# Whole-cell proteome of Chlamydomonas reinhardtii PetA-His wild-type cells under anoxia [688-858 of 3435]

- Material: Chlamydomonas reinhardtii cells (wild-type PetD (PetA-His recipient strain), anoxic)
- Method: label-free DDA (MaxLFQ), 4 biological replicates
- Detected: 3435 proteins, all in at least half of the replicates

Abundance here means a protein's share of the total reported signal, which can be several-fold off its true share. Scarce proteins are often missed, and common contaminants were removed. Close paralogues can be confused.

{"gene": "CHLRE_12g508500v5", "protein": "__unknown protein__ aka Cre12.g508500_4532.1", "amount (%)": 0.023, "seen in": "4/4"}
{"gene": "CHLRE_12g490500v5", "protein": "CGL78 Conserved in the Green Lineage aka LCAA1 aka Cre12.g490500_4532.1", "amount (%)": 0.023, "seen in": "4/4"}
{"gene": "CHLRE_17g697450v5", "protein": "__unknown protein__ aka Cre17.g697450_4532.1", "amount (%)": 0.023, "seen in": "4/4"}
{"gene": "PSBR", "protein": "Photosystem II protein PSBR, chloroplastic", "amount (%)": 0.023, "seen in": "3/4"}
{"gene": "CHLRE_12g514450v5", "protein": "Pre-mRNA splicing factor aka Cre12.g514450_4532.1", "amount (%)": 0.023, "seen in": "4/4"}
{"gene": "CHLRE_06g276550v5", "protein": "HTB2 Histone H2B aka HTB1 aka Cre06.g276900_4532.1 aka Cre06.g276900.t1.2 aka Cre06.g276550_4532.1", "amount (%)": 0.023, "seen in": "4/4"}
{"gene": "CHLRE_09g404000v5", "protein": "CPLD59 thylakoid lumenal 17.4 kDa protein aka Cre09.g404000_4532.1", "amount (%)": 0.023, "seen in": "4/4"}
{"gene": "Cre10.g435800.t1.2", "protein": "CSP41B Chloroplast stem-loop-binding protein 41b aka Cre10.g435800_4532.1", "amount (%)": 0.023, "seen in": "4/4"}
{"gene": "CreCp.g802279_4532.1", "protein": "rps8 30S ribosomal protein S8", "amount (%)": 0.023, "seen in": "4/4"}
{"gene": "CFAP53", "protein": "Cilia- and flagella-associated protein 53", "amount (%)": 0.023, "seen in": "4/4"}
{"gene": "CHLRE_01g045200v5", "protein": "__unknown protein__ aka Cre01.g045200_4532.1", "amount (%)": 0.023, "seen in": "4/4"}
{"gene": "CHLRE_06g300800v5", "protein": "PRPL27 Chloroplast ribosomal protein L27 aka Cre06.g300800_4532.1", "amount (%)": 0.023, "seen in": "4/4"}
{"gene": "CHLRE_04g217921v5", "protein": "COPB1 Beta subunit of COP-I complex aka Cre04.g217921_4532.1", "amount (%)": 0.023, "seen in": "4/4"}
{"gene": "CHLRE_11g467700v5", "protein": "UROD1 Uroporphyrinogen-III decarboxylase, chloroplast precursor aka Cre11.g467700_4532.1", "amount (%)": 0.023, "seen in": "4/4"}
{"gene": "CHLRE_09g386400v5", "protein": "FAP124 Flagellar Associated Protein 124 aka UBA1 aka Cre09.g386400_4532.1", "amount (%)": 0.023, "seen in": "4/4"}
{"gene": "Cre09.g393173.t1.1", "protein": "ELI2 Early light-inducible protein aka ELIP8 aka Cre09.g393173_4532.1", "amount (%)": 0.023, "seen in": "4/4"}
{"gene": "CHLRE_01g054500v5", "protein": "__unknown protein__ aka Cre01.g054500_4532.1 aka Cre01.g054500_4532.2", "amount (%)": 0.023, "seen in": "4/4"}
{"gene": "CHLRE_14g633750v5", "protein": "IPB2 Importin beta-3 homolog aka Cre14.g633750_4532.1", "amount (%)": 0.023, "seen in": "4/4"}
{"gene": "Cre12.g514850.t1.2", "protein": "HSP90C Heat shock protein 90C aka Cre12.g514850_4532.1", "amount (%)": 0.023, "seen in": "4/4"}
{"gene": "CHLRE_10g453450v5", "protein": "SMP4 Small nuclear ribonucleoprotein SmD2 aka Cre10.g453450_4532.1", "amount (%)": 0.023, "seen in": "4/4"}
{"gene": "CHLRE_04g217550v5", "protein": "EIF3C Eukaryotic translation initiation factor 3, subunit C", "amount (%)": 0.023, "seen in": "4/4"}
{"gene": "CHLRE_10g457700v5", "protein": "calcium/calmodulin-dependent protein kinase type 1D-like aka Cre10.g457700_4532.1", "amount (%)": 0.023, "seen in": "4/4"}
{"gene": "CHLRE_12g500150v5", "protein": "ALD5 Aldehyde dehydrogenase", "amount (%)": 0.023, "seen in": "4/4"}
{"gene": "CHLRE_01g007700v5", "protein": "__unknown protein__ aka Cre01.g007700_4532.1", "amount (%)": 0.023, "seen in": "4/4"}
{"gene": "CHLRE_01g016900v5", "protein": "__unknown protein__ aka Cre01.g016900_4532.1", "amount (%)": 0.023, "seen in": "4/4"}
{"gene": "CHLRE_12g508000v5", "protein": "CIM40 possible chloroplast protein translocon component Tic40 aka Cre12.g508000_4532.3", "amount (%)": 0.023, "seen in": "4/4"}
{"gene": "CHLRE_12g489700v5", "protein": "OTC1 Ornithine carbamoyltransferase aka Cre12.g489700_4532.1", "amount (%)": 0.023, "seen in": "4/4"}
{"gene": "CHLRE_11g477300v5", "protein": "FAP8 Flagellar Associated Protein 8 aka Cre11.g477300_4532.1 aka Cre11.g477300_4532.2 aka Cre11.g477300_4532.3", "amount (%)": 0.022, "seen in": "4/4"}
{"gene": "CHLRE_12g484200v5", "protein": "GGPS Geranylgeranyl pyrophosphate synthase, putative chloroplast precursor aka GGPS1 aka Cre12.g484200_4532.1", "amount (%)": 0.022, "seen in": "4/4"}
{"gene": "CHLRE_16g695050v5", "protein": "HCD1 3-hydroxyacyl-CoA dehydrogenase aka ECH3 aka Cre16.g695050_4532.1", "amount (%)": 0.022, "seen in": "4/4"}
{"gene": "CHLRE_12g535950v5", "protein": "NUOS1 NADH:ubiquinone oxidoreductase 76 kDa subunit aka Cre12.g535950_4532.1", "amount (%)": 0.022, "seen in": "4/4"}
{"gene": "Cre12.g509650.t1.2", "protein": "PDS1 phytoene desaturase aka Cre12.g509650_4532.1 aka Cre12.g509650_4532.2", "amount (%)": 0.022, "seen in": "4/4"}
{"gene": "CHLRE_10g418450v5", "protein": "__unknown protein__ aka Cre10.g418450_4532.1", "amount (%)": 0.022, "seen in": "4/4"}
{"gene": "CHLRE_06g306601v5", "protein": "ANS1 Anthranilate synthase, alpha subunit aka Cre06.g306601_4532.1", "amount (%)": 0.022, "seen in": "4/4"}
{"gene": "CHLRE_03g193850v5", "protein": "SCLA1 Succinyl-CoA ligase alpha chain aka Cre03.g193850_4532.1", "amount (%)": 0.022, "seen in": "4/4"}
{"gene": "CHLRE_02g104900v5", "protein": "FAP204 Flagellar Associated Protein 204 aka Cre02.g104900_4532.1", "amount (%)": 0.022, "seen in": "4/4"}
{"gene": "CHLRE_03g203850v5", "protein": "ATS1 ATP-sulfurylase aka Cre03.g203850_4532.1", "amount (%)": 0.022, "seen in": "4/4"}
{"gene": "CHLRE_10g466650v5", "protein": "FAP252 Flagellar Associated Protein 252 aka Cre10.g466650_4532.1", "amount (%)": 0.022, "seen in": "4/4"}
{"gene": "CHLRE_09g405050v5", "protein": "ATPVD2 Vacuolar ATP synthase subunit D aka Cre09.g405050_4532.1", "amount (%)": 0.022, "seen in": "4/4"}
{"gene": "CHLRE_08g362050v5", "protein": "FAP49 PAS Sensory Domain Flagellar Associated Protein 49 aka Cre08.g362050_4532.1", "amount (%)": 0.022, "seen in": "4/4"}
{"gene": "CHLRE_09g409850v5", "protein": "__unknown protein__ aka Cre09.g409850_4532.1", "amount (%)": 0.022, "seen in": "4/4"}
{"gene": "CHLRE_03g146527v5", "protein": "GSD1 Glutamic-gamma-semialdehyde dehydrogenase aka Cre03.g146527_4532.1", "amount (%)": 0.022, "seen in": "4/4"}
{"gene": "CHLRE_03g145747v5", "protein": "Chorismate synthase aka SHKH1 aka Cre03.g145747_4532.1 aka Cre03.g145747_4532.2", "amount (%)": 0.022, "seen in": "4/4"}
{"gene": "CHLRE_06g273300v5", "protein": "TST1 Threonyl-tRNA synthetase", "amount (%)": 0.022, "seen in": "4/4"}
{"gene": "CHLRE_11g467544v5", "protein": "IDI1 Isopentenyl-diphosphate delta-isomerase", "amount (%)": 0.022, "seen in": "4/4"}
{"gene": "CHLRE_10g449550v5", "protein": "PRX3 Peroxiredoxin, type II", "amount (%)": 0.022, "seen in": "4/4"}
{"gene": "CHLRE_06g284750v5", "protein": "EFG3 Translation elongation factor Tu family protein aka Cre06.g284750_4532.1", "amount (%)": 0.022, "seen in": "4/4"}
{"gene": "CHLRE_17g728800v5", "protein": "IDH1 Isocitrate dehydrogenase, NAD-dependent aka Cre17.g728800_4532.1", "amount (%)": 0.022, "seen in": "4/4"}
{"gene": "CHLRE_07g339700v5", "protein": "SUFC Iron-sulfur cluster assembly protein aka SUFC1 aka Cre07.g339700_4532.1", "amount (%)": 0.022, "seen in": "4/4"}
{"gene": "Cre06.g253350.t1.2", "protein": "GCSH Glycine cleavage system H protein, mitochondrial", "amount (%)": 0.022, "seen in": "4/4"}
{"gene": "CreCp.g802269_4532.1", "protein": "clpP ATP-dependent Clp protease proteolytic subunit", "amount (%)": 0.021, "seen in": "4/4"}
{"gene": "CHLRE_12g498500v5", "protein": "DEG11 Deg protease", "amount (%)": 0.021, "seen in": "4/4"}
{"gene": "CHLRE_03g194400v5", "protein": "EIF3I Eukaryotic translation initiation factor 3, subunit I aka Cre03.g194400_4532.1", "amount (%)": 0.021, "seen in": "4/4"}
{"gene": "CHLRE_03g197500v5", "protein": "EF-hand domain-containing protein", "amount (%)": 0.021, "seen in": "4/4"}
{"gene": "CHLRE_10g443650v5", "protein": "__unknown protein__ aka Cre10.g443650_4532.1", "amount (%)": 0.021, "seen in": "3/4"}
{"gene": "ARL3", "protein": "ADP-ribosylation factor-like protein 3", "amount (%)": 0.021, "seen in": "4/4"}
{"gene": "CHLRE_12g512000v5", "protein": "__unknown protein__ aka Cre12.g512000_4532.1", "amount (%)": 0.021, "seen in": "4/4"}
{"gene": "CHLRE_13g588100v5", "protein": "CYN19-3 Cyclophilin aka CYN19C aka Cre13.g588100_4532.1", "amount (%)": 0.021, "seen in": "4/4"}
{"gene": "CHLRE_12g558100v5", "protein": "PRMT2 Protein-/Histone-arginine N-methyltransferase aka PRMT10 aka Cre12.g558100_4532.1", "amount (%)": 0.021, "seen in": "4/4"}
{"gene": "CHLRE_16g687350v5", "protein": "Acyl-CoA oxidase/dehydrogenase aka ACX3 aka Cre16.g687350_4532.1", "amount (%)": 0.021, "seen in": "4/4"}
{"gene": "CHLRE_09g394550v5", "protein": "RPPK2 ribose-phosphate pyrophosphokinase", "amount (%)": 0.021, "seen in": "4/4"}
{"gene": "CHLRE_12g549350v5", "protein": "__unknown protein__ aka Cre12.g549350_4532.1", "amount (%)": 0.021, "seen in": "4/4"}
{"gene": "CHLRE_03g165700v5", "protein": "PDC3 Pyruvate decarboxylase aka Cre03.g165700_4532.3 aka Cre03.g165700_4532.2", "amount (%)": 0.021, "seen in": "4/4"}
{"gene": "CHLRE_03g202950v5", "protein": "TRX14 EF-Hand domain-containing thioredoxin aka CRX1 aka Cre03.g202950_4532.1", "amount (%)": 0.021, "seen in": "4/4"}
{"gene": "CHLRE_03g208000v5", "protein": "__unknown protein__ aka Cre03.g208000_4532.1", "amount (%)": 0.021, "seen in": "4/4"}
{"gene": "CHLRE_01g033550v5", "protein": "PDI2 Protein disulfide isomerase aka Cre01.g033550_4532.2", "amount (%)": 0.021, "seen in": "4/4"}
{"gene": "CHLRE_07g337650v5", "protein": "PDC1 Mitochondrial pyruvate dehydrogenase complex, E1 component, alpha subunit aka Cre07.g337650_4532.1", "amount (%)": 0.021, "seen in": "4/4"}
{"gene": "CHLRE_17g727300v5", "protein": "NFO2 NADH:flavin oxidoreductase/NADH oxidase aka Cre17.g727300_4532.1 aka Cre17.g727300_4532.2", "amount (%)": 0.021, "seen in": "4/4"}
{"gene": "CHLRE_12g528700v5", "protein": "TRPA1 Tryptophan synthetase alpha subunit aka Cre12.g528700_4532.1", "amount (%)": 0.021, "seen in": "4/4"}
{"gene": "CHLRE_07g356400v5", "protein": "POC7 similar to GMP phosphodiesterase, delta subunit aka Cre07.g356400_4532.1 aka Cre07.g356400_4532.2", "amount (%)": 0.021, "seen in": "4/4"}
{"gene": "CHLRE_02g088600v5", "protein": "ACLB1 ATP citrate lyase, subunit B aka Cre02.g088600_4532.1", "amount (%)": 0.021, "seen in": "4/4"}
{"gene": "CHLRE_12g493250v5", "protein": "FAP358 Flagellar Associated Protein 358 aka Cre12.g493250_4532.1 aka Cre12.g493250_4532.2 aka Cre12.g493250_4532.3", "amount (%)": 0.021, "seen in": "4/4"}
{"gene": "CHLRE_13g578650v5", "protein": "CPLD10 HCF173 homolog aka Cre13.g578650_4532.1 aka Cre13.g578650_4532.2", "amount (%)": 0.021, "seen in": "4/4"}
{"gene": "CHLRE_14g608800v5", "protein": "Short-chain dehydrogenase/reductase aka NOL1 aka Cre14.g608800_4532.1", "amount (%)": 0.021, "seen in": "4/4"}
{"gene": "CHLRE_03g150300v5", "protein": "CAM8 Calmodulin-like protein aka Cre03.g150300_4532.1", "amount (%)": 0.021, "seen in": "4/4"}
{"gene": "CHLRE_03g145507v5", "protein": "__unknown protein__", "amount (%)": 0.02, "seen in": "4/4"}
{"gene": "CHLRE_12g560300v5", "protein": "__unknown protein__ aka Cre12.g560300_4532.1", "amount (%)": 0.02, "seen in": "4/4"}
{"gene": "CHLRE_13g565450v5", "protein": "PURB Adenylosuccinate lyase aka PURB1 aka Cre13.g565450_4532.1", "amount (%)": 0.02, "seen in": "4/4"}
{"gene": "CHLRE_06g273000v5", "protein": "Protein Kinase C Binding Protein", "amount (%)": 0.02, "seen in": "4/4"}
{"gene": "CHLRE_14g627850v5", "protein": "__unknown protein__ aka Cre14.g627850_4532.1", "amount (%)": 0.02, "seen in": "4/4"}
{"gene": "CHLRE_02g142146v5", "protein": "NmrA-like domain-containing protein", "amount (%)": 0.02, "seen in": "4/4"}
{"gene": "CHLRE_16g672300v5", "protein": "High mobility group protein aka Cre16.g672300_4532.1", "amount (%)": 0.02, "seen in": "4/4"}
{"gene": "CHLRE_08g372950v5", "protein": "IDS1 4-hydroxy-3-methylbut-2-enyl diphosphate reductase aka Cre08.g372950_4532.1 aka Cre08.g372950_4532.4 aka Cre08.g372950_4532.5 aka Cre08.g372950_4532.6", "amount (%)": 0.02, "seen in": "4/4"}
{"gene": "CHLRE_09g395350v5", "protein": "ASA9 Mitochondrial F1F0 ATP synthase associated protein 9", "amount (%)": 0.02, "seen in": "4/4"}
{"gene": "CHLRE_12g507400v5", "protein": "Long-chain-fatty-acid--CoA ligase", "amount (%)": 0.02, "seen in": "4/4"}
{"gene": "CHLRE_03g149250v5", "protein": "ICL2 Isocitrate lyase aka Cre03.g149250_4532.1", "amount (%)": 0.02, "seen in": "4/4"}
{"gene": "CHLRE_12g498550v5", "protein": "CHLM Mg protoporphyrin IX S-adenosyl methionine O-methyl transferase aka CHLM1 aka Cre12.g498550_4532.1", "amount (%)": 0.02, "seen in": "4/4"}
{"gene": "CHLRE_09g390763v5", "protein": "FAP354 Rab-like GTP-Binding Flagellar Associated Protein 354 aka Cre09.g390763_4532.1", "amount (%)": 0.02, "seen in": "4/4"}
{"gene": "CHLRE_13g577900v5", "protein": "__unknown protein__ aka Cre13.g577900_4532.1", "amount (%)": 0.02, "seen in": "4/4"}
{"gene": "CHLRE_12g503550v5", "protein": "MEC1 2-C-methyl-D-erythritol 2,4-cyclodiphosphate synthase aka Cre12.g503550_4532.1", "amount (%)": 0.02, "seen in": "4/4"}
{"gene": "CHLRE_09g403800v5", "protein": "DHC14 Flagellar outer arm dynein heavy chain beta aka Cre09.g403800_4532.1", "amount (%)": 0.02, "seen in": "4/4"}
{"gene": "CHLRE_12g513750v5", "protein": "GRX1 Glutaredoxin, CPYC type", "amount (%)": 0.02, "seen in": "4/4"}
{"gene": "CHLRE_09g388467v5", "protein": "Similar to GDP dissociation inhibitor GDI1 aka Cre09.g388467_4532.1", "amount (%)": 0.02, "seen in": "4/4"}
{"gene": "CHLRE_03g181300v5", "protein": "SHKG1 5-enolpyruvylshikimate-3-phosphate (EPSP) synthase (EC 2.5.1.19) aka Cre03.g181300_4532.1", "amount (%)": 0.02, "seen in": "4/4"}
{"gene": "CHLRE_03g164300v5", "protein": "__unknown protein__ aka Cre03.g164300_4532.1", "amount (%)": 0.02, "seen in": "4/4"}
{"gene": "CHLRE_12g484700v5", "protein": "__unknown protein__ aka NUOA7 aka Cre12.g484700_4532.1", "amount (%)": 0.02, "seen in": "4/4"}
{"gene": "CHLRE_10g424450v5", "protein": "TOM40 40 kDa translocon at mitochondrial outer envelope membrane aka Cre10.g424450_4532.1", "amount (%)": 0.02, "seen in": "4/4"}
{"gene": "CHLRE_06g279400v5", "protein": "Serine carboxypeptidase", "amount (%)": 0.02, "seen in": "4/4"}
{"gene": "CHLRE_05g243050v5", "protein": "TRXF2 Thioredoxin f2, chloroplast precursor", "amount (%)": 0.02, "seen in": "4/4"}
{"gene": "CreCp.g802268_4532.1", "protein": "rpl20 50S ribosomal protein L20", "amount (%)": 0.02, "seen in": "4/4"}
{"gene": "CHLRE_05g247950v5", "protein": "__unknown protein__ aka Cre05.g247950_4532.2", "amount (%)": 0.02, "seen in": "4/4"}
{"gene": "CHLRE_06g278170v5", "protein": "FAP237 Flagellar Associated Protein 237 aka Cre06.g278170_4532.1", "amount (%)": 0.02, "seen in": "4/4"}
{"gene": "CHLRE_10g439900v5", "protein": "HSP70G ER-located HSP110/SSE-like protein aka Cre10.g439900_4532.6 aka Cre10.g439900_4532.7", "amount (%)": 0.02, "seen in": "4/4"}
{"gene": "CHLRE_10g462250v5", "protein": "REF1 RNA Export Factor aka Cre10.g462250_4532.1", "amount (%)": 0.02, "seen in": "4/4"}
{"gene": "Cre06.g278163.t1.1", "protein": "ARG9 Acetylornithine aminotransferase aka Cre06.g278163_4532.1 aka Cre06.g278163_4532.3 aka Cre06.g278163_4532.2", "amount (%)": 0.02, "seen in": "4/4"}
{"gene": "CHLRE_24g755497v5", "protein": "__unknown protein__ aka Cre24.g755497_4532.1", "amount (%)": 0.019, "seen in": "4/4"}
{"gene": "CHLRE_13g566000v5", "protein": "Putative monofunctional formate-tetrahydrofolate ligase aka Cre13.g566000_4532.1", "amount (%)": 0.019, "seen in": "4/4"}
{"gene": "CHLRE_01g006950v5", "protein": "FBA1 Fructose-1,6-bisphosphate aldolase aka Cre01.g006950_4532.1 aka Cre01.g006950.t2.1", "amount (%)": 0.019, "seen in": "4/4"}
{"gene": "CHLRE_03g143887v5", "protein": "TSR1 Arginyl-tRNA Synthetase aka Cre03.g143887_4532.6", "amount (%)": 0.019, "seen in": "4/4"}
{"gene": "CHLRE_05g244950v5", "protein": "__unknown protein__ aka Cre05.g244950_4532.1", "amount (%)": 0.019, "seen in": "4/4"}
{"gene": "CHLRE_11g467759v5", "protein": "Similar to AtTic21/PIC1", "amount (%)": 0.019, "seen in": "4/4"}
{"gene": "CHLRE_01g048150v5", "protein": "HLA8 Transcriptional co-activator/nuclease induced by high light aka Cre01.g048150_4532.1", "amount (%)": 0.019, "seen in": "4/4"}
{"gene": "Cre03.g154350.t1.2", "protein": "COX2A Mitochondrial cytochrome c oxidase subunit II, protein IIa of split subunit aka Cre03.g154350_4532.1", "amount (%)": 0.019, "seen in": "4/4"}
{"gene": "CHLRE_14g614300v5", "protein": "__unknown protein__ aka Cre14.g614300_4532.1", "amount (%)": 0.019, "seen in": "4/4"}
{"gene": "CHLRE_12g501200v5", "protein": "SKP1 E3 ubiquitin ligase aka Cre12.g501200_4532.1", "amount (%)": 0.019, "seen in": "4/4"}
{"gene": "CHLRE_08g365632v5", "protein": "Phosphoprotein phosphatase 2C-related aka Cre08.g365632_4532.1", "amount (%)": 0.019, "seen in": "4/4"}
{"gene": "CHLRE_06g250250v5", "protein": "ATPVC Vacuolar ATP synthase subunit C aka ATPVC1 aka Cre06.g250250_4532.1", "amount (%)": 0.019, "seen in": "4/4"}
{"gene": "CHLRE_01g005050v5", "protein": "Golgi apparatus protein 1", "amount (%)": 0.019, "seen in": "4/4"}
{"gene": "CHLRE_16g694850v5", "protein": "NGS1 N-acetylglutamate synthase aka NAGS1 aka Cre16.g694850_4532.1", "amount (%)": 0.019, "seen in": "4/4"}
{"gene": "CHLRE_11g481500v5", "protein": "HIS7 Imidazole glycerol phosphate synthase", "amount (%)": 0.019, "seen in": "4/4"}
{"gene": "CHLRE_19g750547v5", "protein": "NDA2 thylakoid NADH dehydrogenase", "amount (%)": 0.019, "seen in": "4/4"}
{"gene": "CHLRE_03g181500v5", "protein": "STA11 4-alpha-glucanotransferase aka DPE1 aka Cre03.g181500_4532.1", "amount (%)": 0.019, "seen in": "4/4"}
{"gene": "CHLRE_12g540500v5", "protein": "CGL108 Conserved in the Green Lineage aka Cre12.g540500_4532.1", "amount (%)": 0.019, "seen in": "4/4"}
{"gene": "CHLRE_03g153450v5", "protein": "__unknown protein__ aka Cre03.g153450_4532.1", "amount (%)": 0.019, "seen in": "4/4"}
{"gene": "CHLRE_01g042800v5", "protein": "DVR1 3,8-divinyl protochlorophyllide a 8-vinyl reductase, chloroplast precursor aka Cre01.g042800_4532.1", "amount (%)": 0.019, "seen in": "4/4"}
{"gene": "CHLRE_07g328200v5", "protein": "PSBP6 PsbP-like protein of thylakoid lumen aka Cre07.g328200_4532.1", "amount (%)": 0.019, "seen in": "4/4"}
{"gene": "CHLRE_09g397549v5", "protein": "__unknown protein__ aka Cre09.g397549_4532.1", "amount (%)": 0.019, "seen in": "4/4"}
{"gene": "CHLRE_10g422600v5", "protein": "NUO6 NADH:ubiquinone oxidoreductase 51 kDa subunit", "amount (%)": 0.019, "seen in": "4/4"}
{"gene": "CHLRE_02g117900v5", "protein": "HEL11 DEAD/DEAH box family ATP dependent helicase aka Cre02.g117900_4532.1", "amount (%)": 0.019, "seen in": "4/4"}
{"gene": "CHLRE_10g439850v5", "protein": "__unknown protein__ aka Cre10.g439850_4532.1", "amount (%)": 0.019, "seen in": "4/4"}
{"gene": "CHLRE_10g423500v5", "protein": "HMOX1 Heme oxygenase aka Cre10.g423500_4532.1", "amount (%)": 0.019, "seen in": "4/4"}
{"gene": "CHLRE_06g300550v5", "protein": "__unknown protein__ aka TIC100 aka Cre06.g300550_4532.1", "amount (%)": 0.019, "seen in": "4/4"}
{"gene": "CHLRE_11g478800v5", "protein": "__unknown protein__ aka Cre11.g478800_4532.1", "amount (%)": 0.019, "seen in": "4/4"}
{"gene": "CHLRE_09g417200v5", "protein": "__unknown protein__ aka Cre09.g417200_4532.1", "amount (%)": 0.019, "seen in": "4/4"}
{"gene": "CHLRE_09g396252v5", "protein": "GSR2 Glutathione reductase aka Cre09.g396252_4532.2", "amount (%)": 0.019, "seen in": "4/4"}
{"gene": "CHLRE_12g534700v5", "protein": "FKB19 peptidyl-prolyl cis-trans isomerase, FKBP-type", "amount (%)": 0.019, "seen in": "4/4"}
{"gene": "CHLRE_12g500500v5", "protein": "SMT2 Sterol-C24-methyltransferase", "amount (%)": 0.019, "seen in": "4/4"}
{"gene": "CHLRE_02g147900v5", "protein": "PYK5 Pyruvate kinase aka Cre02.g147900_4532.1", "amount (%)": 0.018, "seen in": "4/4"}
{"gene": "CHLRE_11g468300v5", "protein": "SAR1 Sar-type small GTPase aka Cre11.g468300_4532.1", "amount (%)": 0.018, "seen in": "4/4"}
{"gene": "CHLRE_09g391023v5", "protein": "__unknown protein__ aka Cre09.g391023_4532.1", "amount (%)": 0.018, "seen in": "4/4"}
{"gene": "CHLRE_03g156050v5", "protein": "__unknown protein__ aka RRF1 aka Cre03.g156050_4532.1", "amount (%)": 0.018, "seen in": "4/4"}
{"gene": "CHLRE_09g400050v5", "protein": "__unknown protein__", "amount (%)": 0.018, "seen in": "4/4"}
{"gene": "CHLRE_09g392500v5", "protein": "__unknown protein__ aka Cre09.g392500_4532.1", "amount (%)": 0.018, "seen in": "4/4"}
{"gene": "CHLRE_16g696000v5", "protein": "__unknown protein__ aka Cre16.g696000_4532.2", "amount (%)": 0.018, "seen in": "4/4"}
{"gene": "CHLRE_16g657350v5", "protein": "__unknown protein__ aka SNRK2I aka Cre16.g657350_4532.1 aka Cre16.g657350_4532.2", "amount (%)": 0.018, "seen in": "4/4"}
{"gene": "CHLRE_03g200250v5", "protein": "ICL3 Putative isocitrate lyase/malate synthase aka Cre03.g200250_4532.1", "amount (%)": 0.018, "seen in": "4/4"}
{"gene": "CHLRE_06g292000v5", "protein": "__unknown protein__ aka Cre06.g292000_4532.1", "amount (%)": 0.018, "seen in": "4/4"}
{"gene": "CHLRE_06g259150v5", "protein": "EFG8 Translation elongation factor Tu family protein", "amount (%)": 0.018, "seen in": "4/4"}
{"gene": "Cre05.g247600.t1.2", "protein": "UBC2 E2 Ubiquitin conjugating enzyme aka Cre05.g247600_4532.1", "amount (%)": 0.018, "seen in": "4/4"}
{"gene": "CHLRE_01g016528v5", "protein": "__unknown protein__", "amount (%)": 0.018, "seen in": "4/4"}
{"gene": "CHLRE_06g257950v5", "protein": "AST4 aspartate aminotransferase aka Cre06.g257950_4532.1 aka Cre06.g257950_4532.2", "amount (%)": 0.018, "seen in": "4/4"}
{"gene": "CHLRE_16g672750v5", "protein": "__unknown protein__ aka Cre16.g672750_4532.1", "amount (%)": 0.018, "seen in": "4/4"}
{"gene": "CHLRE_08g362900v5", "protein": "PSBP4 PsbP-like protein anchored in thylakoid lumen aka Cre08.g362900_4532.1", "amount (%)": 0.018, "seen in": "4/4"}
{"gene": "CHLRE_11g477850v5", "protein": "TXC1 Transcriptional coactivator-like protein", "amount (%)": 0.018, "seen in": "4/4"}
{"gene": "CHLRE_01g021251v5", "protein": "ARG7 Argininosuccinate lyase aka Cre01.g021251_4532.1", "amount (%)": 0.018, "seen in": "4/4"}
{"gene": "CHLRE_16g672800v5", "protein": "GMP1 GDP-mannose phosphorylase aka Cre16.g672800_4532.1", "amount (%)": 0.018, "seen in": "4/4"}
{"gene": "CHLRE_17g712100v5", "protein": "MDAR1 monodehydroascorbate reductase aka Cre17.g712100_4532.1 aka Cre17.g712100_4532.2", "amount (%)": 0.018, "seen in": "4/4"}
{"gene": "CHLRE_09g386735v5", "protein": "DLA1 Dihydrolipoamide acetyltransferase aka Cre09.g386735_4532.1", "amount (%)": 0.018, "seen in": "4/4"}
{"gene": "CHLRE_12g510050v5", "protein": "CTH1 Copper target homolog 1, chloroplast precursor, functional variant", "amount (%)": 0.018, "seen in": "4/4"}
{"gene": "CHLRE_17g721500v5", "protein": "STA2 Granule-bound starch synthase I aka GBSS1A aka Cre17.g721500_4532.1", "amount (%)": 0.018, "seen in": "4/4"}
{"gene": "CHLRE_06g261800v5", "protein": "Prephenate dehydratase", "amount (%)": 0.018, "seen in": "4/4"}
{"gene": "CHLRE_03g175200v5", "protein": "TOC75 75 kDa translocon at the outer envelope membrane of chloroplasts aka Cre03.g175200_4532.1", "amount (%)": 0.018, "seen in": "4/4"}
{"gene": "CHLRE_12g519350v5", "protein": "PHB2 Prohibitin", "amount (%)": 0.018, "seen in": "4/4"}
{"gene": "Cre07.g330200.t1.2", "protein": "RSP9 Radial Spoke Protein 9 aka Cre07.g330200_4532.1", "amount (%)": 0.018, "seen in": "4/4"}
{"gene": "CHLRE_05g233305v5", "protein": "__unknown protein__ aka Cre05.g233305_4532.1", "amount (%)": 0.018, "seen in": "4/4"}
{"gene": "CHLRE_01g004450v5", "protein": "CPLD42 conserved expressed membrane protein aka Cre01.g004450_4532.1 aka Cre01.g004450_4532.2", "amount (%)": 0.018, "seen in": "4/4"}
{"gene": "TOC34", "protein": "Translocase of chloroplast 34 homolog, chloroplastic", "amount (%)": 0.018, "seen in": "4/4"}
{"gene": "CHLRE_10g439100v5", "protein": "CCT1 T-complex protein 1, alpha subunit aka Cre10.g439100_4532.1", "amount (%)": 0.018, "seen in": "4/4"}
{"gene": "CHLRE_12g522550v5", "protein": "FLA8 Kinesin II Motor Protein", "amount (%)": 0.018, "seen in": "4/4"}
{"gene": "Cre05.g800511_4532.1", "protein": "__unknown protein__", "amount (%)": 0.017, "seen in": "4/4"}
{"gene": "CHLRE_09g409150v5", "protein": "QCR10 Ubiquinol:cytochrome c oxidoreductase 10 kDa subunit aka Cre09.g409150_4532.1", "amount (%)": 0.017, "seen in": "4/4"}